**BOLA2-SMG1P6, BOLA2-SMG1P6 readthrough in Homo sapiens**

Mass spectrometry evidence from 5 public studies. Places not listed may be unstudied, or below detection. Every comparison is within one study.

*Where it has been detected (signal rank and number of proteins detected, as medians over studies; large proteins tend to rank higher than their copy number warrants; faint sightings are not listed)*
* K029A cells [#1300 of 6300 (1 study)]
* cancer cell lines [#2700 of 7300 (1 study)]
* TIG-3 cells [#2900 of 6700 (1 study)]
* kidney tubular epithelial cells [#6200 of 9200 (1 study)]

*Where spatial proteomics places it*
* cytosol [SGBS adipocytes, SGBS preadipocytes]